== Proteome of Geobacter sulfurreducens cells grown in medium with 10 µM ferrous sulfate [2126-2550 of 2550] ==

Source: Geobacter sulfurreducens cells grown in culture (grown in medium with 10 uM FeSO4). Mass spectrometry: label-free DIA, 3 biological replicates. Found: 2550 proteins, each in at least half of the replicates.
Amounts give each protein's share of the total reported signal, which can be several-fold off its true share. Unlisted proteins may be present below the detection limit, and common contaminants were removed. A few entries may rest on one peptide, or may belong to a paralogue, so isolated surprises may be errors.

gene,protein,abundance (ppm),seen in
GSU3428,"Cytochrome c, 1 heme-binding site",18,3/3
GSU1648,Cytochrome c,18,3/3
GSU1998,"Membrane protein, UPF0118 superfamily",18,3/3
GSU3553,HEPN_RiboL-PSP domain-containing protein,18,3/3
GSU2493,NHL repeat domain protein,18,3/3
GSU3393,"Branched-chain amino acid ABC transporter, membrane protein",18,3/3
cheD1,Probable chemoreceptor glutamine deamidase CheD 1,18,3/3
GSU1195,"Metal-dependent phosphohydrolase, HDc domain-containing",18,3/3
GSU2926,(R)-2-hydroxyacyl-CoA dehydratase-radicalizing ATPase,18,3/3
GSU2887,Lipoprotein cytochrome c,18,3/3
GSU3399,"Efflux pump, RND family, membrane fusion lipoprotein",18,3/3
GSU1786,Cytochrome c,18,3/3
xapH,"ABC transporter, ATP-binding protein",18,3/3
GSU0289,DUF5683 domain-containing protein,17,3/3
GSU2896,Ankyrin repeat protein,17,3/3
GSU1026,DUF2721 domain-containing protein,17,3/3
yggS,Pyridoxal phosphate homeostasis protein,17,3/3
GSU2298,Uncharacterized protein,17,3/3
GSU2351,Cation-translocating P-type ATPase,17,3/3
GSU2016,"Sensor diguanylate cyclase/phosphodiesterase, PAS domain-containing",17,3/3
GSU2771,"Transposase, Y1_Tnp domain-containing",17,3/3
GSU1435,"Peptide ABC transporter, membrane protein",17,3/3
GSU0844,"Transporter, putative",17,3/3
GSU0962,Histidine kinase,17,3/3
sixA,"Protein phosphohistidine phosphatase SixA, putative",17,3/3
GSU1723,Mechanosensitive ion channel family protein,17,3/3
hemN,Heme chaperone HemW,17,3/3
GSU0402,Hemerythrin family protein,17,3/3
GSU2692,Periplasmic solute-binding protein,17,3/3
uvrC,UvrABC system protein C,17,3/3
GSU2664,"Efflux pump, RND family, inner and outer membrane proteins",17,3/3
GSU0527,TrkA domain protein,17,3/3
GSU0505,Rhodanese homology domain superfamily protein,17,3/3
GSU1643,Response receiver-modulated diguanylate cyclase,17,3/3
GSU0772,"Flavodoxin, putative",17,3/3
GSU3455,Transport permease protein,17,3/3
trmD,tRNA (guanine-N(1)-)-methyltransferase,17,3/3
GSU1513,"SAM-dependent methyltransferase, type 11",17,3/3
GSU1229,"Outer membrane channel lipoprotein, putative",17,3/3
GSU3542,Teichoic acid biosynthesis glycosyltransferase,17,3/3
GSU0200,"Aerobic-type carbon monoxide dehydrogenase, small subunit-like protein",16,3/3
GSU1179,CRISPR_Cas6 domain-containing protein,16,3/3
GSU0018,"Helix-turn-helix transcriptional regulator with aminotransferase domain, GntR family",16,3/3
GSU0227,DNA (cytosine-5-)-methyltransferase,16,3/3
lptE,"Lipopolysaccharide biogenesis outer membrane chaperone lipoprotein LptE, putative",16,3/3
GSU0198,"Lipoprotein, putative",16,3/3
GSU3105,DUF1385 domain-containing protein,16,3/3
GSU1353,Antitoxin,16,3/3
GSU0172,VOC domain-containing protein,16,3/3
GSU2473,"Antitoxin, AbrB family",16,3/3
GSU0035,"RNA 2',3'-cyclic phosphodiesterase",16,3/3
hrpB,ATP-dependent helicase HrpB,16,3/3
GSU1223,Uncharacterized protein,16,3/3
GSU0637,SAM-dependent methyltransferase,16,3/3
GSU1611,"Efflux pump, RND family, inner membrane protein, AcrB/AcrD/AcrF family",16,3/3
GSU0826,Uncharacterized protein,16,3/3
GSU3387,"Cupin superfamily barrel domain helix-turn-helix transcriptional regulator, AraC/XylS family",16,3/3
GSU1208,"Membrane protein, UPF0126 and UPF0126 domain-containing",16,3/3
xerD,Tyrosine recombinase XerD,16,3/3
GSU3159,"NUDIX hydrolase, coenzyme A pyrophosphatase family",16,3/3
GSU1622,L-lactate permease,15,3/3
GSU0093,"ABC transporter, ATP-binding/membrane protein",15,3/3
GSU2764,STAS/SEC14 domain-containing protein,15,3/3
GSU1575,"SAM-dependent methyltransferase, putative",15,3/3
GSU3134,DUF3187 family protein,15,3/3
GSU0638,RNA-binding protein,15,3/3
ihfA-2,Integration host factor subunit alpha,15,3/3
GSU0907,ThiF family protein,15,3/3
mrpA,"Sodium/proton antiporter complex Mrp, protein A",15,3/3
GSU0834,Uncharacterized protein,15,3/3
GSU0796,"Long-chain acyl-CoA thioesterase, BFIT_BACH family",15,3/3
GSU0136,DoxX family protein,15,3/3
ppcE,Cytochrome c,15,3/3
hgtR,Hydrogen-dependent growth transcriptional repressor,15,3/3
GSU1951,"Poly-gamma-glutamate capsule biosynthesis protein, putative",15,3/3
cheX-4,Protein phosphoaspartate phosphatase CheX,15,3/3
GSU0163,Uncharacterized protein,15,3/3
GSU3578,RiboL-PSP-HEPN domain-containing protein,15,3/3
GSU1344,"Amidohydrolase, YtcJ-related protein",15,3/3
zapA,Cell division protein ZapA,15,3/3
treZ,Malto-oligosyltrehalose trehalohydrolase,15,3/3
GSU1203,"Potassium/proton antiporter, putative",15,3/3
GSU1843,"RNA exonuclease, beta-lactamase fold protein",15,3/3
uraA,Uracil transporter,14,3/3
GSU1334,Cytochrome c,14,3/3
GSU1364,HNH endonuclease family protein,14,3/3
GSU0170,Transcription elongation factor GreA/GreB C-terminal domain-containing protein,14,3/3
GSU1464,LysM domain lipoprotein,14,3/3
omcI,Lipoprotein cytochrome c,14,3/3
GSU1711,"Integrative genetic element Gsu5, resolvase",14,3/3
rlmH,Ribosomal RNA large subunit methyltransferase H,14,3/3
GSU1292,Nitrogen regulation protein B,14,3/3
gspJ,Type II secretion system protein J,14,3/3
cheX64H,Protein phosphoaspartate phosphatase CheX associated with MCPs of classes 40H and 40+24H,14,3/3
GSU3503,Uncharacterized protein,14,3/3
GSU3170,Tli4_C domain-containing protein,14,3/3
tilS,tRNA(Ile)-lysidine synthase,14,3/3
GSU2320,Chalcone_isomerase domain-containing protein,14,3/3
GSU1928,Histidine kinase,14,3/3
modC,"Molybdate ABC transporter, ATP-binding protein",14,3/3
mraY,Phospho-N-acetylmuramoyl-pentapeptide-transferase,14,3/3
thiE,Putative thiamine-phosphate synthase,14,3/3
GSU0590,Menaquinol oxidoreductase,13,3/3
GSU1482,Protein CyaE,13,3/3
GSU3505,AzlD family membrane protein,13,3/3
GSU2144,Histidine kinase,13,3/3
GSU0125,LUD_dom domain-containing protein,13,3/3
GSU2932,"Cytochrome b/b6 complex, cytochrome b subunit",13,3/3
GSU2189,Sensor histidine kinase,13,3/3
GSU3498,HEPN domain-containing protein,13,3/3
GSU1697,Transglutaminase/protease-like domain membrane protein,13,3/3
GSU2891,ResB-like family cytochrome c biogenesis protein,13,3/3
GSU3148,Histidine kinase,13,3/3
GSU2669,Histidine kinase,13,3/3
GSU0068,Cytochrome c,13,3/3
GSU0682,"Helix-turn-helix transcriptional response regulator, LuxR family",13,3/3
GSU0959,Uncharacterized protein,13,3/3
GSU0250,DUF2721 domain-containing protein,13,3/3
GSU1840,"Membrane-associated phosphatase, PAP2_like_5 family",13,3/3
GSU0318,"Peptidase, M48 family",13,3/3
folC,Dihydrofolate synthase/folylpolyglutamate synthase,13,3/3
GSU3417,Dioxygenase,13,3/3
GSU1310,FAD-dependent pyridine nucleotide-disulfide oxidoreductase family protein,13,3/3
GSU0622,"Membrane protein, putative",13,3/3
GSU0512,Flagellar Assembly Protein A N-terminal region domain-containing protein,13,3/3
GSU2567,Histidine kinase,13,3/3
GSU0546,Peptidyl-tRNA hydrolase-related protein,13,3/3
GSU0869,Peptidoglycan-binding protein LysM,12,3/3
GSU2075,"Serine protease, subtilase family",12,3/3
GSU1572,RibD_C domain protein,12,3/3
GSU0830,"Efflux pump, RND family, inner membrane protein",12,3/3
ubiX,Flavin prenyltransferase UbiX,12,3/3
GSU2773,Serine dehydrogenase proteinase,12,3/3
GSU0633,"dTDP-L-rhamnose--6-(N-acetylglucosamine-1-phospho)-4-N-acetylglucosaminyl-N-acetylmuramyl(Pentapeptide)-diphospho-undecaprenol 3''-alpha-L-rhamnosyltransferase, putative",12,3/3
tssC,Type VI secretion system needle sheath protein TssC,12,3/3
cas3-2,CRISPR-associated helicase Cas3,12,3/3
GSU2769,"Metal-dependent hydrolase, beta-lactamase superfamily",12,3/3
GSU3536,DUF58 domain-containing protein,12,3/3
GSU1400,"Sensor diguanylate cyclase, PAS domain-containing",12,3/3
GSU0759,Lipoprotein,12,3/3
GSU1365,"Type II restriction endonuclease, zinc finger",12,3/3
cheW64H-1,Scaffold protein CheW associated with MCPs of classes 40H and 40+24H,12,3/3
GSU1249,Histidine kinase,12,3/3
GSU2674,Uncharacterized protein,12,3/3
GSU0312,PilZ domain protein,12,3/3
cls-2,"Cardiolipin synthase, putative",12,3/3
GSU1053,"Sensor protein, PAS and PAS domain-containing",12,3/3
GSU3357,Histidine kinase,12,3/3
GSU2725,Lipoprotein cytochrome c,12,3/3
GSU0373,Histidine kinase,11,3/3
GSU2665,"Efflux pump, RND family, membrane fusion lipoprotein",11,3/3
ybhF-C,"ABC transporter, ATP-binding protein",11,3/3
kup2,Probable potassium transport system protein Kup 2,11,3/3
omcO,Cytochrome c,11,3/3
GSU0519,DUF4212 domain-containing protein,11,3/3
tadA,tRNA-specific adenosine deaminase,11,3/3
cysU,Sulfate transport system permease protein CysT,11,3/3
GSU1929,Protein MgtC,11,3/3
GSU0767,"Outer membrane channel, putative",11,3/3
GSU1258,NosL family protein,11,3/3
ppcC,Cytochrome c,11,3/3
GSU0792,NRDE family protein,11,3/3
frx-5,Ferredoxin,11,3/3
GSU3022,"SAM-dependent methyltransferase, putative",11,3/3
GSU3614,ResB-like family cytochrome c biogenesis protein,11,3/3
GSU2322,Polyketide cyclase,11,3/3
GSU0181,"Peptidoglycan L,D-transpeptidase lipoprotein, YkuD family, TPR domain-containing",11,3/3
modE,Molybdate transport regulatory protein ModE,11,3/3
GSU2546,Uncharacterized protein,11,3/3
GSU0524,TIGR02757 family protein,11,3/3
GSU3269,FeoA family protein,10,3/3
GSU0467,Transporter,10,3/3
GSU0608,Ferredoxin,10,3/3
GSU3389,FecR domain protein,10,3/3
GSU0936,"Glutamine-dependent amidotransferase, class I",10,3/3
GSU0192,DUF3553 domain-containing protein,10,3/3
GSU0821,Uncharacterized protein,10,3/3
GSU3059,Radical SAM domain iron-sulfur cluster-binding oxidoreductase,10,3/3
GSU2453,"Membrane protein, UPF0118 superfamily",10,3/3
GSU0979,"Phage tail tube protein gp19, putative",10,3/3
GSU1510,Glycosyltransferase,10,3/3
GSU1378,"Metal-dependent hydrolase, beta-lactamase superfamily",10,3/3
GSU0790,DUF2860 domain-containing protein,10,3/3
GSU1926,NnrU domain-containing protein,10,3/3
GSU2640,Robl_LC7 domain-containing protein,9.9,3/3
GSU0494,DUF362 iron-sulfur cluster-binding domain protein,9.9,3/3
GSU0049,WYL domain-containing protein,9.8,3/3
GSU2197,BFN domain-containing protein,9.8,3/3
GSU1712,YbgF trimerisation domain-containing protein,9.7,3/3
ehrC,"Ech-hydrogenase-related complex, HyfE-like integral membrane subunit",9.6,3/3
GSU0243,"Acyltransferase, putative",9.6,3/3
GSU1410,Uncharacterized protein,9.5,3/3
GSU2319,Lipoprotein,9.5,3/3
GSU2555,"Glycosyltransferase, putative",9.5,3/3
GSU1529,Histidine kinase,9.5,3/3
GSU0719,Alpha/beta hydrolase,9.4,3/3
GSU2935,Lipoprotein cytochrome c,9.4,3/3
selD,"Selenide, water dikinase",9.3,3/3
GSU0253,Nitrogen regulation protein B,9.3,3/3
GSU0076,DUF1990 domain-containing protein,9.3,3/3
GSU2693,"Response regulator, putative",9.2,3/3
frx-6,Ferredoxin,9.1,3/3
GSU2525,NADPH oxidoreductase,9.1,3/3
GSU3617,Uncharacterized protein,9,3/3
slyX,Uncharacterized protein SlyX,9,3/3
GSU0699,Cyclic diguanylate phosphodiesterase,9,3/3
cdsA,Phosphatidate cytidylyltransferase,8.9,3/3
GSU1980,Polysaccharide deacetylase and DUF3473 domain protein,8.8,3/3
GSU2911,Right handed beta helix domain-containing protein,8.8,3/3
omcP,Cytochrome c,8.8,3/3
mcp40H-10,"Methyl-accepting chemotaxis sensory transducer, class 40H",8.8,3/3
cydC,"Thiol reductant ABC exporter, ATP-binding protein CydC",8.8,3/3
GSU0978,DUF6760 domain-containing protein,8.8,3/3
GSU2224,"Response regulator, PATAN and FRGAF domain-containing",8.7,3/3
GSU0831,"Nitrogen regulatory protein P-II, putative",8.7,3/3
GSU2749,NOL1/NOP2/Sun (TRNA and rRNA cytosine-C5-methyltransferase) family protein,8.7,3/3
GSU3311,Heme-binding sensor globin domain protein,8.3,3/3
GSU3580,"Lipoprotein, putative",8.3,3/3
GSU0103,Histidine kinase,8.3,3/3
czcR,Winged-helix heavy metal transcriptional response regulator,8.3,3/3
GSU0516,TIM alpha/beta-barrel protein,8.3,3/3
GSU2095,FAD-dependent pyridine nucleotide-disulfide oxidoreductase family protein,8.3,3/3
genX,Translation elongation factor P-lysine lysyltransferase,8.3,3/3
GSU1538,Cytochrome c,8.3,3/3
GSU1685,"Metal-dependent phosphohydrolase, HDc domain-containing",8.2,3/3
tatC,Sec-independent protein translocase protein TatC,8.2,3/3
GSU2348,LapA_dom domain-containing protein,8.2,3/3
GSU0101,"ABC transporter, ATP-binding/membrane protein",8.2,3/3
GSU3363,"Iron-sulfur cluster-binding sigma-54-dependent transcriptional regulator, FehydlgC and FeS domain-containing",8,3/3
yrdA,Uncharacterized protein,8,3/3
xapF,Glycosyltransferase,7.9,3/3
GSU1796,"DHH domain phosphoesterase, putative",7.8,3/3
GSU2930,Lipoprotein cytochrome c,7.8,3/3
GSU2149,"Helix-turn-helix transcriptional regulator, ArsR family",7.8,3/3
GSU0171,UPF0178 protein GSU0171,7.7,3/3
GSU1259,Uncharacterized protein,7.7,3/3
GSU0475,Histidine kinase,7.6,3/3
GSU1152,"Membrane protein, putative",7.5,3/3
GSU2363,"Voltage-gated chloride channel, CBS domain pair-containing, putative",7.5,3/3
GSU1036,Histidine kinase,7.5,3/3
GSU0539,Uncharacterized protein,7.4,3/3
kup3,Probable potassium transport system protein Kup 3,7.3,3/3
GSU2558,DUF155 domain-containing protein,7.3,3/3
nikQ,"Nickel ABC transporter, membrane protein NikQ",7.3,3/3
GSU3025,"ADP-heptose--lipopolysaccharide heptosyltransferase, putative",7.2,3/3
mscS-2,Small-conductance mechanosensitive ion channel,7.2,3/3
GSU2924,Uncharacterized protein,7.2,3/3
GSU2631,Secondary thiamine-phosphate synthase enzyme,7.1,3/3
GSU3060,"Transcriptional regulator, TetR family",7,3/3
GSU2880,ResC/HemX-like cytochrome c biogenesis membrane protein,6.9,3/3
GSU2596,"Lipoprotein, putative",6.9,3/3
GSU0864,UPF0235 protein GSU0864,6.9,3/3
GSU0266,"Helix-turn-helix transcriptional regulator, LysR family",6.8,2/3
mutM,Formamidopyrimidine-DNA glycosylase,6.8,3/3
GSU2779,"Helix-turn-helix transcriptional regulator, MerR family",6.8,3/3
GSU2003,Uncharacterized protein,6.8,3/3
GSU0693,Histidine kinase,6.8,3/3
ehrA-2,"Ech-hydrogenase-related complex, NuoL-like integral membrane lipoprotein subunit",6.7,3/3
GSU0866,YggT family protein,6.7,3/3
GSU0900,SAM-dependent methyltransferase,6.7,3/3
mtaB,tRNA (2-methylthio-N6-threonylcarbamyl-A37) methylthiotransferase,6.7,3/3
cysW,"Sulfate ABC transporter, membrane protein CysW",6.7,3/3
GSU0845,"Ferredoxin, Rieske superfamily",6.6,3/3
GSU2978,Uncharacterized protein,6.5,3/3
GSU0566,"NrdH-like redox domain protein, YruB family, DUF4124-containing",6.5,3/3
GSU3356,"Diguanylate cyclase, HAMP domain-containing",6.4,3/3
nuoM-2,"NADH dehydrogenase I, M subunit",6.4,3/3
GSU1806,YbbR domain protein,6.3,3/3
GSU2952,"Helix-turn-helix transcriptional regulator, ArsR family",6.3,3/3
GSU2584,"Lipoprotein, putative",6.3,3/3
GSU0673,DUF3108 domain-containing protein,6.2,3/3
GSU0272,Uncharacterized protein,6.2,3/3
GSU0878,Glycosyltransferase,6.2,3/3
GSU0681,Nitrogen regulation protein B,6.2,3/3
GSU2007,"Branched-chain amino acid ABC transporter, membrane protein",6.1,3/3
GSU2577,Uncharacterized protein,6.1,3/3
GSU3034,Uncharacterized protein,6.1,3/3
GSU0302,Uncharacterized protein,5.9,3/3
GSU2573,DUF2019 domain-containing protein,5.9,3/3
GSU1309,Uncharacterized protein,5.9,2/3
GSU2817,"Helix-turn-helix transcriptional regulator, LysR family",5.8,2/3
GSU1319,Histidine kinase,5.8,3/3
GSU2947,Sensor protein,5.8,3/3
GSU1168,SCP-like extracellular lipoprotein,5.8,3/3
GSU0471,Histidine kinase,5.8,3/3
GSU1411,"Transporter, arsenite efflux pump ACR3 family",5.7,3/3
cheA34H,Histidine kinase,5.7,3/3
ompC,"Multicopper oxidase, manganese oxidase family",5.7,3/3
tssI,Type VI secretion system needle syringe protein TssI,5.7,3/3
GSU2405,Chaperone modulatory protein CbpM,5.7,3/3
hyaB,"Periplasmically oriented, membrane-bound",5.7,3/3
GSU2185,Anti-sigma-28 factor,5.6,3/3
GSU0179,"Flavodoxin, putative",5.6,3/3
GSU1508,Glycosyl hydrolase,5.6,3/3
GSU3384,Phospholipase D superfamily protein,5.6,3/3
GSU1551,HAMP and SpoIIE domain protein,5.6,2/3
GSU2494,Cytochrome c,5.6,3/3
GSU1453,HEAT-like repeat-containing protein,5.6,3/3
GSU0837,Response regulator,5.6,3/3
GSU1986,Undecaprenyl-phosphate glycosylphosphotransferase,5.4,3/3
GSU3184,Amidohydro-rel domain-containing protein,5.4,3/3
GSU2981,"Periplasmic energy transduction protein, TonB-related protein",5.4,3/3
GSU1037,Response receiver-modulated diguanylate cyclase/phosphodiesterase,5.3,3/3
nuoK2,NADH-quinone oxidoreductase subunit K 2,5.3,3/3
GSU1323,Glyoxalase/bleomycin resistance protein/dioxygenase superfamily protein,5.3,3/3
GSU0368,Outer membrane surface lipoprotein,5.2,3/3
GSU1238,Iron-sulfur cluster-binding oxidoreductase,5.2,3/3
GSU0725,Helix-turn-helix domain-containing protein,5.2,3/3
sodA,Superoxide dismutase,5.1,3/3
cobS,Adenosylcobinamide-GDP ribazoletransferase,5.1,3/3
GSU2188,"ABC transporter, ATP-binding protein",5.1,3/3
GSU1963,Undecaprenyl-diphospho-oligosaccharide flippase,5,3/3
GSU1390,"Antitoxin, XRE family",5,3/3
cls-1,"Cardiolipin synthase, putative",4.9,3/3
GSU0462,"Peptidase, M48 family",4.8,3/3
GSU1164,"ABC transporter, membrane protein",4.7,3/3
GSU3091,Membrane protein implicated in colicin V production,4.7,3/3
xapI,"SAM-dependent methyltransferase, FkbM family",4.7,3/3
GSU3168,Uncharacterized protein,4.7,3/3
GSU1396,Lipoprotein,4.5,3/3
GSU3425,DUF2336 domain-containing protein,4.5,3/3
GSU0211,"ABC transporter, membrane protein",4.4,3/3
GSU1189,"Peptidase, M48 family",4.4,3/3
GSU2359,"Glycoside hydrolase, family 57, DUF3536 domain-containing",4.4,3/3
GSU1199,"Nuclease, putative",4.3,3/3
GSU1947,Uncharacterized protein,4.3,2/3
yhcC-2,"Radical SAM domain iron-sulfur cluster-binding oxidoreductase, TIGR01212 family",4.3,3/3
GSU1314,"Membrane protein, putative",4.3,3/3
aplD,Sodium/solute symporter family protein,4.3,3/3
arsC,Protein-tyrosine-phosphatase,4.3,3/3
GSU2690,VacJ family lipoprotein,4.2,3/3
moaC,Cyclic pyranopterin monophosphate synthase,4.2,3/3
GSU1483,"Winged helix-turn-helix transcriptional regulator, MarR family",4.2,3/3
GSU1550,Tautomerase,4.1,3/3
GSU2914,NHL repeat domain protein,4.1,3/3
GSU3141,DUF4440 domain-containing protein,4,2/3
GSU1049,Ribonuclease Z-related hydrolase,3.9,3/3
GSU1163,"ABC transporter, membrane protein",3.9,3/3
ybhS,"ABC transporter, membrane protein",3.9,3/3
GSU0628,"SAM-dependent methyltransferase, putative",3.9,3/3
fimU,Type IV pilus minor pilin FimU,3.8,3/3
GSU0763,"Helicase, putative",3.8,3/3
GSU1514,"ADP-heptose--lipopolysaccharide heptosyltransferase, putative",3.7,3/3
GSU2774,Uncharacterized protein,3.7,3/3
GSU2145,Winged-helix transcriptional response regulator,3.6,3/3
GSU2660,Iron-sulfur cluster-binding oxidoreductase,3.6,3/3
GSU1391,"Toxin, Fic family",3.5,3/3
sppA,Signal peptide peptidase SppA,3.5,3/3
GSU2784,Uncharacterized protein,3.5,3/3
GSU0951,"Transcriptional regulator, TetR family",3.4,3/3
GSU2490,"Membrane protein, major facilitator superfamily",3.4,3/3
glcF-2,Glycolate oxidase iron-sulfur subunit,3.4,3/3
GSU3024,DUF3880 domain-containing protein,3.4,3/3
GSU0947,"ABC transporter, ATP-binding protein",3.3,3/3
GSU2199,DUF3373 domain-containing protein,3.3,3/3
pilV-1,Type IV pilus minor pilin PilV,3.2,2/3
GSU1670,"Lipoprotein, putative",3.2,3/3
GSU0248,Radical SAM domain iron-sulfur cluster-binding oxidoreductase with cobalamin-binding-like domain,3.2,3/3
atpB,ATP synthase subunit a,3.2,3/3
GSU3529,Uncharacterized protein,3.2,3/3
GSU0631,Glycosyltransferase,3.1,3/3
GSU1967,"Membrane protein, putative",3.1,3/3
GSU0294,"Metal-dependent phosphohydrolase, HDOD domain-containing",3.1,3/3
GSU1954,"O-antigen polymerase, putative",3,3/3
GSU2042,Histidine kinase,3,3/3
GSU2357,Mechanosensitive ion channel family protein,2.9,3/3
GSU2321,DUF1475 domain-containing protein,2.9,2/3
GSU1927,"Response receiver sensor diguanylate cyclase/phosphodiesterase, PAS domain-containing",2.9,3/3
GSU1283,NosL family protein,2.8,2/3
GSU0291,CheR-related putative SAM-binding domain protein,2.8,3/3
GSU1445,Ligand-gated TonB-dependent outer membrane channel,2.8,3/3
GSU1787,Cytochrome c,2.7,3/3
GSU3604,Uncharacterized protein,2.7,3/3
GSU0822,Histidine kinase,2.6,3/3
GSU0292,Uncharacterized protein,2.6,3/3
GSU3478,Uncharacterized protein,2.6,3/3
GSU1661,Lipoprotein,2.5,3/3
GSU3398,"Efflux pump, RND family, outer membrane protein",2.5,3/3
GSU1671,Response receiver-modulated diguanylate cyclase,2.5,3/3
GSU1256,SCO family protein,2.5,3/3
GSU0193,Glucose/sorbosone dehydrogenase-like lipoprotein,2.5,3/3
GSU1239,Glutamate synthase (NADPH),2.5,3/3
GSU3596,LprI domain-containing protein,2.5,3/3
kdpA,Potassium-transporting ATPase potassium-binding subunit,2.5,2/3
lplA,Lipoate--protein ligase A,2.4,3/3
GSU1841,"Membrane protein, putative",2.4,3/3
omcA,Cytochrome c,2.3,3/3
GSU3031,Sigma-54-dependent transcriptional regulator,2.3,3/3
GSU1454,"Glycosyltransferase, CESA-like subfamily",2.3,3/3
cheR44H,Protein-glutamate O-methyltransferase,2.3,2/3
GSU2873,UPF0313 protein GSU2873,2.3,3/3
vapC,Ribonuclease VapC,2.1,2/3
GSU2102,"Glycerol dehydratase-activating enzyme, putative",2.1,3/3
GSU1341,"ABC transporter, ATP-binding protein",2.1,2/3
uppP,Undecaprenyl-diphosphatase,2.1,3/3
GSU1763,DnaJ-related protein,1.9,3/3
GSU0828,"Efflux pump, RND family, outer membrane protein",1.9,2/3
GSU2691,AB hydrolase-1 domain-containing protein,1.8,3/3
GSU1598,DUF177 domain-containing protein,1.8,3/3
GSU0954,"Transposase, Y1_Tnp domain-containing",1.8,3/3
GSU2772,"Transposase of ISGsu3, IS5 family",1.7,3/3
mcp34H-10,"Methyl-accepting chemotaxis sensory transducer, class 34H",1.7,3/3
GSU1646,"Lipoprotein, putative",1.7,2/3
gnfK,Histidine kinase,1.6,2/3
GSU1062,"Cytochrome c, 1 heme-binding site",1.6,2/3
GSU1255,SCO family protein,1.6,3/3
GSU0695,Phospholipase C/D domain-containing protein,1.6,3/3
GSU1234,"Peptidase, S49 family",1.5,3/3
GSU0548,Radical SAM domain iron-sulfur cluster-binding oxidoreductase with cobalamin-binding-like domain,1.2,3/3
GSU1826,Lytic transglycosylase domain protein,1.1,2/3
GSU3576,"Lipoprotein, putative",1.1,2/3
fliL,Flagellar protein FliL,1.1,3/3
yccM-1,Iron-sulfur cluster-binding oxidoreductase,1,2/3
nrfA,Nitrite reductase (cytochrome,0.87,3/3
pgsA,CDP-diacylglycerol--glycerol-3-phosphate 3-phosphatidyltransferase,0.79,3/3
citG,Triphosphoribosyl-dephospho-CoA synthase,0.74,3/3
zupT,Zinc transporter ZupT,0.66,3/3
GSU1991,"Protease, Abi superfamily, putative",0.64,2/3
GSU1615,Redox-active membrane protein,0.63,3/3
GSU1948,IPT/TIG domain-containing protein,0.62,3/3
mrpG,"Sodium/proton antiporter complex Mrp, protein G",0.54,3/3
GSU0713,Uncharacterized protein,0.37,3/3
GSU1383,DNA-directed DNA polymerase,0.3,2/3
GSU3489,Uncharacterized protein,0.18,2/3
GSU2622,"Sensor cyclic diguanylate phosphodiesterase, HAMP and GAF domain-containing, putative heme-binding site",0.14,3/3